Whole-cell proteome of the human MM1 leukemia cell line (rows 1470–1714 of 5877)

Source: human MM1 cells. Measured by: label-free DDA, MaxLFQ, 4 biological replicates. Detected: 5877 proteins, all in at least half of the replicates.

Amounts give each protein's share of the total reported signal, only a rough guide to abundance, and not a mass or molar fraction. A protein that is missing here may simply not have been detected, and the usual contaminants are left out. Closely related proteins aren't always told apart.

{"gene": "RFC4", "description": "Replication factor C subunit 4", "share (ppm)": 110}
{"gene": "RPE", "description": "Ribulose-phosphate 3-epimerase", "share (ppm)": 110}
{"gene": "NUP160", "description": "Nuclear pore complex protein Nup160", "share (ppm)": 110}
{"gene": "CEBPZ", "description": "CCAAT/enhancer-binding protein zeta", "share (ppm)": 110}
{"gene": "NLN", "description": "Neurolysin, mitochondrial", "share (ppm)": 110}
{"gene": "CDK11B/CDK11A", "description": "Cyclin-dependent kinase 11B", "share (ppm)": 110}
{"gene": "PRPF3", "description": "U4/U6 small nuclear ribonucleoprotein Prp3", "share (ppm)": 110}
{"gene": "H1-10", "description": "Histone H1.10", "share (ppm)": 110}
{"gene": "DHCR24", "description": "Delta(24)-sterol reductase", "share (ppm)": 110}
{"gene": "ECI1", "description": "Enoyl-CoA delta isomerase 1, mitochondrial", "share (ppm)": 110}
{"gene": "AP1G1", "description": "AP-1 complex subunit gamma-1", "share (ppm)": 110}
{"gene": "NDUFA5", "description": "NADH dehydrogenase [ubiquinone] 1 alpha subcomplex subunit 5", "share (ppm)": 110}
{"gene": "CPSF7", "description": "Cleavage and polyadenylation specificity factor subunit 7", "share (ppm)": 110}
{"gene": "RPS6KA3", "description": "Ribosomal protein S6 kinase alpha-3", "share (ppm)": 110}
{"gene": "SMS", "description": "Spermine synthase", "share (ppm)": 110}
{"gene": "TTC1", "description": "Tetratricopeptide repeat protein 1", "share (ppm)": 110}
{"gene": "SRSF11", "description": "Serine/arginine-rich splicing factor 11", "share (ppm)": 110}
{"gene": "THYN1", "description": "Thymocyte nuclear protein 1", "share (ppm)": 110}
{"gene": "SNRPE", "description": "Small nuclear ribonucleoprotein E", "share (ppm)": 110}
{"gene": "SNW1", "description": "SNW domain-containing protein 1", "share (ppm)": 110}
{"gene": "PPP6R3", "description": "Serine/threonine-protein phosphatase 6 regulatory subunit 3", "share (ppm)": 110}
{"gene": "ACP1", "description": "Low molecular weight phosphotyrosine protein phosphatase", "share (ppm)": 110}
{"gene": "HNRNPH2", "description": "Heterogeneous nuclear ribonucleoprotein H2", "share (ppm)": 110}
{"gene": "PSMD9", "description": "26S proteasome non-ATPase regulatory subunit 9", "share (ppm)": 110}
{"gene": "COX6C", "description": "Cytochrome c oxidase subunit 6C", "share (ppm)": 110}
{"gene": "USP24", "description": "Ubiquitin carboxyl-terminal hydrolase 24", "share (ppm)": 110}
{"gene": "NAA10", "description": "N-alpha-acetyltransferase 10", "share (ppm)": 110}
{"gene": "IQGAP2", "description": "Ras GTPase-activating-like protein IQGAP2", "share (ppm)": 110}
{"gene": "SRSF5", "description": "Serine/arginine-rich splicing factor 5", "share (ppm)": 110}
{"gene": "OSBP", "description": "Oxysterol-binding protein 1", "share (ppm)": 110}
{"gene": "PIN1", "description": "Peptidyl-prolyl cis-trans isomerase NIMA-interacting 1", "share (ppm)": 110}
{"gene": "LIMS1", "description": "LIM and senescent cell antigen-like-containing domain protein 1", "share (ppm)": 110}
{"gene": "MRPL46", "description": "Large ribosomal subunit protein mL46", "share (ppm)": 110}
{"gene": "ATP5ME", "description": "ATP synthase F(0) complex subunit e, mitochondrial", "share (ppm)": 110}
{"gene": "SACM1L", "description": "Phosphatidylinositol-3-phosphatase SAC1", "share (ppm)": 110}
{"gene": "SMARCE1", "description": "SWI/SNF-related matrix-associated actin-dependent regulator of chromatin subfamily E member 1", "share (ppm)": 110}
{"gene": "NDUFV3", "description": "NADH dehydrogenase [ubiquinone] flavoprotein 3, mitochondrial", "share (ppm)": 110}
{"gene": "STK4", "description": "Serine/threonine-protein kinase 4", "share (ppm)": 110}
{"gene": "KDM3B", "description": "Lysine-specific demethylase 3B", "share (ppm)": 110}
{"gene": "SNX6", "description": "Sorting nexin-6", "share (ppm)": 110}
{"gene": "CRYZ", "description": "Quinone oxidoreductase", "share (ppm)": 110}
{"gene": "USP15", "description": "Ubiquitin carboxyl-terminal hydrolase 15", "share (ppm)": 110}
{"gene": "PSMD5", "description": "26S proteasome non-ATPase regulatory subunit 5", "share (ppm)": 110}
{"gene": "IKZF1", "description": "DNA-binding protein Ikaros", "share (ppm)": 110}
{"gene": "GORASP2", "description": "Golgi reassembly-stacking protein 2", "share (ppm)": 110}
{"gene": "HINT2", "description": "Adenosine 5'-monophosphoramidase HINT2", "share (ppm)": 110}
{"gene": "PPP5C", "description": "Serine/threonine-protein phosphatase 5", "share (ppm)": 110}
{"gene": "BTK", "description": "Tyrosine-protein kinase BTK", "share (ppm)": 110}
{"gene": "SUPT5H", "description": "Transcription elongation factor SPT5", "share (ppm)": 110}
{"gene": "PSMD10", "description": "26S proteasome non-ATPase regulatory subunit 10", "share (ppm)": 110}
{"gene": "RIF1", "description": "Telomere-associated protein RIF1", "share (ppm)": 110}
{"gene": "WDR43", "description": "WD repeat-containing protein 43", "share (ppm)": 110}
{"gene": "FTH1", "description": "Ferritin heavy chain", "share (ppm)": 110}
{"gene": "CUL1", "description": "Cullin-1", "share (ppm)": 110}
{"gene": "CUL2", "description": "Cullin-2", "share (ppm)": 110}
{"gene": "TYMS", "description": "Thymidylate synthase", "share (ppm)": 110}
{"gene": "MRTO4", "description": "mRNA turnover protein 4 homolog", "share (ppm)": 110}
{"gene": "AP1M1", "description": "AP-1 complex subunit mu-1", "share (ppm)": 110}
{"gene": "UROD", "description": "Uroporphyrinogen decarboxylase", "share (ppm)": 110}
{"gene": "POR", "description": "NADPH--cytochrome P450 reductase", "share (ppm)": 110}
{"gene": "ELOA", "description": "Elongin-A", "share (ppm)": 110}
{"gene": "TLN2", "description": "Talin-2", "share (ppm)": 110}
{"gene": "P3H1", "description": "Prolyl 3-hydroxylase 1", "share (ppm)": 110}
{"gene": "SPTLC1", "description": "Serine palmitoyltransferase 1", "share (ppm)": 110}
{"gene": "SCAMP1", "description": "Secretory carrier-associated membrane protein 1", "share (ppm)": 110}
{"gene": "RAB6A", "description": "Ras-related protein Rab-6A", "share (ppm)": 110}
{"gene": "TIPRL", "description": "TIP41-like protein", "share (ppm)": 110}
{"gene": "CDV3", "description": "Protein CDV3 homolog", "share (ppm)": 110}
{"gene": "TMEM33", "description": "Transmembrane protein 33", "share (ppm)": 110}
{"gene": "FAM114A2", "description": "Protein FAM114A2", "share (ppm)": 110}
{"gene": "RAD21", "description": "Double-strand-break repair protein rad21 homolog", "share (ppm)": 100}
{"gene": "SCFD1", "description": "Sec1 family domain-containing protein 1", "share (ppm)": 100}
{"gene": "RRS1", "description": "Ribosome biogenesis regulatory protein homolog", "share (ppm)": 100}
{"gene": "INF2", "description": "Inverted formin-2", "share (ppm)": 100}
{"gene": "SCRIB", "description": "Protein scribble homolog", "share (ppm)": 100}
{"gene": "UBQLN1", "description": "Ubiquilin-1", "share (ppm)": 100}
{"gene": "PDCD10", "description": "Programmed cell death protein 10", "share (ppm)": 100}
{"gene": "PPIH", "description": "Peptidyl-prolyl cis-trans isomerase H", "share (ppm)": 100}
{"gene": "LY75", "description": "Lymphocyte antigen 75", "share (ppm)": 100}
{"gene": "HM13", "description": "Signal peptide peptidase", "share (ppm)": 100}
{"gene": "C9orf78", "description": "Splicing factor C9orf78", "share (ppm)": 100}
{"gene": "LSM8", "description": "U6 snRNA-associated Sm-like protein LSm8", "share (ppm)": 100}
{"gene": "TLR2", "description": "Toll-like receptor 2", "share (ppm)": 100}
{"gene": "FLOT1", "description": "Flotillin-1", "share (ppm)": 100}
{"gene": "PTK2B", "description": "Protein-tyrosine kinase 2-beta", "share (ppm)": 100}
{"gene": "SMU1", "description": "WD40 repeat-containing protein SMU1", "share (ppm)": 100}
{"gene": "RBM12", "description": "RNA-binding protein 12", "share (ppm)": 100}
{"gene": "SIN3A", "description": "Paired amphipathic helix protein Sin3a", "share (ppm)": 100}
{"gene": "MYCBP", "description": "c-Myc-binding protein", "share (ppm)": 100}
{"gene": "PLXNB2", "description": "Plexin-B2", "share (ppm)": 100}
{"gene": "DYNC1I2", "description": "Cytoplasmic dynein 1 intermediate chain 2", "share (ppm)": 100}
{"gene": "VPS25", "description": "Vacuolar protein-sorting-associated protein 25", "share (ppm)": 100}
{"gene": "MPST", "description": "3-mercaptopyruvate sulfurtransferase", "share (ppm)": 100}
{"gene": "GMEB2", "description": "Glucocorticoid modulatory element-binding protein 2", "share (ppm)": 100}
{"gene": "NUP54", "description": "Nucleoporin p54", "share (ppm)": 100}
{"gene": "ERAP1", "description": "Endoplasmic reticulum aminopeptidase 1", "share (ppm)": 100}
{"gene": "PTPA", "description": "Serine/threonine-protein phosphatase 2A activator", "share (ppm)": 100}
{"gene": "RPL38", "description": "Large ribosomal subunit protein eL38", "share (ppm)": 100}
{"gene": "GTF2F2", "description": "General transcription factor IIF subunit 2", "share (ppm)": 100}
{"gene": "MBOAT7", "description": "Membrane-bound acylglycerophosphatidylinositol O-acyltransferase MBOAT7", "share (ppm)": 100}
{"gene": "ARHGAP15", "description": "Rho GTPase-activating protein 15", "share (ppm)": 100}
{"gene": "ZNF638", "description": "Zinc finger protein 638", "share (ppm)": 100}
{"gene": "PFKP", "description": "ATP-dependent 6-phosphofructokinase, platelet type", "share (ppm)": 100}
{"gene": "ARL6IP5", "description": "PRA1 family protein 3", "share (ppm)": 100}
{"gene": "H2BC21/H2BC11/H2BC3/…", "description": "Histone H2B type 2-E", "share (ppm)": 100}
{"gene": "NDUFV1", "description": "NADH dehydrogenase [ubiquinone] flavoprotein 1, mitochondrial", "share (ppm)": 100}
{"gene": "SLC25A24", "description": "Mitochondrial adenyl nucleotide antiporter SLC25A24", "share (ppm)": 100}
{"gene": "EPHX1", "description": "Epoxide hydrolase 1", "share (ppm)": 100}
{"gene": "SCCPDH", "description": "Saccharopine dehydrogenase-like oxidoreductase", "share (ppm)": 100}
{"gene": "CISD2", "description": "CDGSH iron-sulfur domain-containing protein 2", "share (ppm)": 100}
{"gene": "MCCC2", "description": "Methylcrotonoyl-CoA carboxylase beta chain, mitochondrial", "share (ppm)": 100}
{"gene": "PREX1", "description": "Phosphatidylinositol 3,4,5-trisphosphate-dependent Rac exchanger 1 protein", "share (ppm)": 100}
{"gene": "NMI", "description": "N-myc-interactor", "share (ppm)": 99}
{"gene": "ARID2", "description": "AT-rich interactive domain-containing protein 2", "share (ppm)": 99}
{"gene": "NAXE", "description": "NAD(P)H-hydrate epimerase", "share (ppm)": 99}
{"gene": "COPS3", "description": "COP9 signalosome complex subunit 3", "share (ppm)": 99}
{"gene": "TIMM8B", "description": "Mitochondrial import inner membrane translocase subunit Tim8 B", "share (ppm)": 99}
{"gene": "PNPO", "description": "Pyridoxine-5'-phosphate oxidase", "share (ppm)": 99}
{"gene": "DDRGK1", "description": "DDRGK domain-containing protein 1", "share (ppm)": 99}
{"gene": "RAB11FIP1", "description": "Rab11 family-interacting protein 1", "share (ppm)": 99}
{"gene": "IK", "description": "Protein Red", "share (ppm)": 99}
{"gene": "CLTB", "description": "Clathrin light chain B", "share (ppm)": 99}
{"gene": "CYP51A1", "description": "Lanosterol 14-alpha demethylase", "share (ppm)": 99}
{"gene": "GRIPAP1", "description": "GRIP1-associated protein 1", "share (ppm)": 99}
{"gene": "ARPC5L", "description": "Actin-related protein 2/3 complex subunit 5-like protein", "share (ppm)": 98}
{"gene": "SEC16A", "description": "Protein transport protein Sec16A", "share (ppm)": 98}
{"gene": "RTN3", "description": "Reticulon-3", "share (ppm)": 98}
{"gene": "SH3BP1", "description": "SH3 domain-binding protein 1", "share (ppm)": 98}
{"gene": "SH3GLB1", "description": "Endophilin-B1", "share (ppm)": 98}
{"gene": "NDUFA10", "description": "NADH dehydrogenase [ubiquinone] 1 alpha subcomplex subunit 10, mitochondrial", "share (ppm)": 98}
{"gene": "CUTA", "description": "Protein CutA", "share (ppm)": 98}
{"gene": "HIP1", "description": "Huntingtin-interacting protein 1", "share (ppm)": 98}
{"gene": "DNAJC13", "description": "DnaJ homolog subfamily C member 13", "share (ppm)": 98}
{"gene": "NUP62", "description": "Nuclear pore glycoprotein p62", "share (ppm)": 98}
{"gene": "PHKB", "description": "Phosphorylase b kinase regulatory subunit beta", "share (ppm)": 98}
{"gene": "MAPKAPK2", "description": "MAP kinase-activated protein kinase 2", "share (ppm)": 98}
{"gene": "NDUFA9", "description": "NADH dehydrogenase [ubiquinone] 1 alpha subcomplex subunit 9, mitochondrial", "share (ppm)": 97}
{"gene": "OGT", "description": "UDP-N-acetylglucosamine--peptide N-acetylglucosaminyltransferase 110 kDa subunit", "share (ppm)": 97}
{"gene": "MTHFD2", "description": "Bifunctional methylenetetrahydrofolate dehydrogenase/cyclohydrolase, mitochondrial", "share (ppm)": 97}
{"gene": "CHD1L", "description": "Chromodomain-helicase-DNA-binding protein 1-like", "share (ppm)": 97}
{"gene": "CPNE1", "description": "Copine-1", "share (ppm)": 97}
{"gene": "CCDC22", "description": "Coiled-coil domain-containing protein 22", "share (ppm)": 97}
{"gene": "SEL1L", "description": "Protein sel-1 homolog 1", "share (ppm)": 97}
{"gene": "BPNT1", "description": "3'(2'),5'-bisphosphate nucleotidase 1", "share (ppm)": 97}
{"gene": "DHX36", "description": "ATP-dependent DNA/RNA helicase DHX36", "share (ppm)": 97}
{"gene": "CWC27", "description": "Spliceosome-associated protein CWC27 homolog", "share (ppm)": 96}
{"gene": "GGCT", "description": "Gamma-glutamylcyclotransferase", "share (ppm)": 96}
{"gene": "RFC2", "description": "Replication factor C subunit 2", "share (ppm)": 96}
{"gene": "CENPF", "description": "Centromere protein F", "share (ppm)": 96}
{"gene": "TMT1B", "description": "Thiol S-methyltransferase TMT1B", "share (ppm)": 96}
{"gene": "PLRG1", "description": "Pleiotropic regulator 1", "share (ppm)": 96}
{"gene": "FABP4", "description": "Fatty acid-binding protein, adipocyte", "share (ppm)": 96}
{"gene": "PDIA5", "description": "Protein disulfide-isomerase A5", "share (ppm)": 95}
{"gene": "TCEA1", "description": "Transcription elongation factor A protein 1", "share (ppm)": 95}
{"gene": "TBCE", "description": "Tubulin-specific chaperone E", "share (ppm)": 95}
{"gene": "ECHDC1", "description": "Ethylmalonyl-CoA decarboxylase", "share (ppm)": 95}
{"gene": "PSMB6", "description": "Proteasome subunit beta type-6", "share (ppm)": 95}
{"gene": "TOMM34", "description": "Mitochondrial import receptor subunit TOM34", "share (ppm)": 95}
{"gene": "CPSF1", "description": "Cleavage and polyadenylation specificity factor subunit 1", "share (ppm)": 95}
{"gene": "RBM26", "description": "RNA-binding protein 26", "share (ppm)": 95}
{"gene": "NCLN", "description": "BOS complex subunit NCLN", "share (ppm)": 95}
{"gene": "CLIC4", "description": "Chloride intracellular channel protein 4", "share (ppm)": 95}
{"gene": "GPD1L", "description": "Glycerol-3-phosphate dehydrogenase 1-like protein", "share (ppm)": 95}
{"gene": "ADNP", "description": "Activity-dependent neuroprotector homeobox protein", "share (ppm)": 95}
{"gene": "RPS4Y1", "description": "Small ribosomal subunit protein eS4, Y isoform 1", "share (ppm)": 95}
{"gene": "TFG", "description": "Protein TFG", "share (ppm)": 95}
{"gene": "CPOX", "description": "Oxygen-dependent coproporphyrinogen-III oxidase, mitochondrial", "share (ppm)": 95}
{"gene": "HMOX2", "description": "Heme oxygenase 2", "share (ppm)": 94}
{"gene": "SEC62", "description": "Translocation protein SEC62", "share (ppm)": 94}
{"gene": "EIF2B1", "description": "Translation initiation factor eIF2B subunit alpha", "share (ppm)": 94}
{"gene": "OGFR", "description": "Opioid growth factor receptor", "share (ppm)": 94}
{"gene": "CPSF3", "description": "Cleavage and polyadenylation specificity factor subunit 3", "share (ppm)": 94}
{"gene": "SMARCA2", "description": "SWI/SNF-related matrix-associated actin-dependent regulator of chromatin subfamily A member 2", "share (ppm)": 94}
{"gene": "EEA1", "description": "Early endosome antigen 1", "share (ppm)": 94}
{"gene": "NUP85", "description": "Nuclear pore complex protein Nup85", "share (ppm)": 94}
{"gene": "PPP1R2/PPP1R2B", "description": "Protein phosphatase inhibitor 2", "share (ppm)": 94}
{"gene": "RRP12", "description": "RRP12-like protein", "share (ppm)": 94}
{"gene": "PBRM1", "description": "Protein polybromo-1", "share (ppm)": 93}
{"gene": "CDC40", "description": "Pre-mRNA-processing factor 17", "share (ppm)": 93}
{"gene": "IFI35", "description": "Interferon-induced 35 kDa protein", "share (ppm)": 93}
{"gene": "SLC44A1", "description": "Choline transporter-like protein 1", "share (ppm)": 93}
{"gene": "SF3B4", "description": "Splicing factor 3B subunit 4", "share (ppm)": 93}
{"gene": "LGALS9", "description": "Galectin-9", "share (ppm)": 93}
{"gene": "ACTR1B", "description": "Beta-centractin", "share (ppm)": 93}
{"gene": "DDX27", "description": "Probable ATP-dependent RNA helicase DDX27", "share (ppm)": 93}
{"gene": "FTSJ3", "description": "pre-rRNA 2'-O-ribose RNA methyltransferase FTSJ3", "share (ppm)": 93}
{"gene": "TRRAP", "description": "Transformation/transcription domain-associated protein", "share (ppm)": 93}
{"gene": "BOP1", "description": "Ribosome biogenesis protein BOP1", "share (ppm)": 93}
{"gene": "ZRANB2", "description": "Zinc finger Ran-binding domain-containing protein 2", "share (ppm)": 93}
{"gene": "CLNS1A", "description": "Methylosome subunit pICln", "share (ppm)": 92}
{"gene": "TAP2", "description": "Antigen peptide transporter 2", "share (ppm)": 92}
{"gene": "KPNA1", "description": "Importin subunit alpha-5", "share (ppm)": 92}
{"gene": "UTRN", "description": "Utrophin", "share (ppm)": 92}
{"gene": "ERLIN1", "description": "Erlin-1", "share (ppm)": 92}
{"gene": "HSDL2", "description": "Hydroxysteroid dehydrogenase-like protein 2", "share (ppm)": 92}
{"gene": "ASCC3", "description": "Activating signal cointegrator 1 complex subunit 3", "share (ppm)": 92}
{"gene": "PITRM1", "description": "Presequence protease, mitochondrial", "share (ppm)": 92}
{"gene": "SYNGR1", "description": "Synaptogyrin-1", "share (ppm)": 92}
{"gene": "PPM1A", "description": "Protein phosphatase 1A", "share (ppm)": 92}
{"gene": "MAD1L1", "description": "Mitotic spindle assembly checkpoint protein MAD1", "share (ppm)": 92}
{"gene": "ADRM1", "description": "Proteasomal ubiquitin receptor ADRM1", "share (ppm)": 92}
{"gene": "FLT3", "description": "Receptor-type tyrosine-protein kinase FLT3", "share (ppm)": 92}
{"gene": "CAST", "description": "Calpastatin", "share (ppm)": 92}
{"gene": "PCCA", "description": "Propionyl-CoA carboxylase alpha chain, mitochondrial", "share (ppm)": 92}
{"gene": "MRPS5", "description": "Small ribosomal subunit protein uS5m", "share (ppm)": 92}
{"gene": "BIN2", "description": "Bridging integrator 2", "share (ppm)": 92}
{"gene": "CDC73", "description": "Parafibromin", "share (ppm)": 91}
{"gene": "GNB4", "description": "Guanine nucleotide-binding protein subunit beta-4", "share (ppm)": 91}
{"gene": "PGP", "description": "Glycerol-3-phosphate phosphatase", "share (ppm)": 91}
{"gene": "NCSTN", "description": "Nicastrin", "share (ppm)": 91}
{"gene": "CSRP1", "description": "Cysteine and glycine-rich protein 1", "share (ppm)": 91}
{"gene": "RNASEH2C", "description": "Ribonuclease H2 subunit C", "share (ppm)": 91}
{"gene": "LIG1", "description": "DNA ligase 1", "share (ppm)": 91}
{"gene": "RAB3D", "description": "Ras-related protein Rab-3D", "share (ppm)": 91}
{"gene": "SCAMP2", "description": "Secretory carrier-associated membrane protein 2", "share (ppm)": 91}
{"gene": "ALAD", "description": "Delta-aminolevulinic acid dehydratase", "share (ppm)": 91}
{"gene": "FANCI", "description": "Fanconi anemia group I protein", "share (ppm)": 91}
{"gene": "GAPVD1", "description": "GTPase-activating protein and VPS9 domain-containing protein 1", "share (ppm)": 91}
{"gene": "POLR1A", "description": "DNA-directed RNA polymerase I subunit RPA1", "share (ppm)": 91}
{"gene": "HNRNPLL", "description": "Heterogeneous nuclear ribonucleoprotein L-like", "share (ppm)": 91}
{"gene": "PTCD3", "description": "Small ribosomal subunit protein mS39", "share (ppm)": 90}
{"gene": "ASNS", "description": "Asparagine synthetase [glutamine-hydrolyzing]", "share (ppm)": 90}
{"gene": "AASDHPPT", "description": "L-aminoadipate-semialdehyde dehydrogenase-phosphopantetheinyl transferase", "share (ppm)": 90}
{"gene": "XAB2", "description": "Pre-mRNA-splicing factor SYF1", "share (ppm)": 90}
{"gene": "CSNK2B", "description": "Casein kinase II subunit beta", "share (ppm)": 90}
{"gene": "PTPN1", "description": "Tyrosine-protein phosphatase non-receptor type 1", "share (ppm)": 90}
{"gene": "CRKL", "description": "Crk-like protein", "share (ppm)": 90}
{"gene": "CLPX", "description": "ATP-dependent clpX-like chaperone, mitochondrial", "share (ppm)": 90}
{"gene": "SCAF11", "description": "Protein SCAF11", "share (ppm)": 89}
{"gene": "PRPS2", "description": "Ribose-phosphate pyrophosphokinase 2", "share (ppm)": 89}
{"gene": "NDE1", "description": "Nuclear distribution protein nudE homolog 1", "share (ppm)": 89}
{"gene": "PHPT1", "description": "14 kDa phosphohistidine phosphatase", "share (ppm)": 89}
{"gene": "MTX2", "description": "Metaxin-2", "share (ppm)": 89}
{"gene": "ATOX1", "description": "Copper transport protein ATOX1", "share (ppm)": 89}
{"gene": "NIPSNAP3A", "description": "Protein NipSnap homolog 3A", "share (ppm)": 89}
{"gene": "FAF1", "description": "FAS-associated factor 1", "share (ppm)": 89}
{"gene": "LIMA1", "description": "LIM domain and actin-binding protein 1", "share (ppm)": 89}
{"gene": "PKN1", "description": "Serine/threonine-protein kinase N1", "share (ppm)": 88}
{"gene": "PEPD", "description": "Xaa-Pro dipeptidase", "share (ppm)": 88}
{"gene": "NAA50", "description": "N-alpha-acetyltransferase 50", "share (ppm)": 88}
{"gene": "TMX3", "description": "Protein disulfide-isomerase TMX3", "share (ppm)": 88}
{"gene": "PIGS", "description": "GPI-anchor transamidase component PIGS", "share (ppm)": 88}
{"gene": "PYGB", "description": "Glycogen phosphorylase, brain form", "share (ppm)": 88}
{"gene": "DYNLL1", "description": "Dynein light chain 1, cytoplasmic", "share (ppm)": 88}
{"gene": "UBA7", "description": "Ubiquitin-like modifier-activating enzyme 7", "share (ppm)": 88}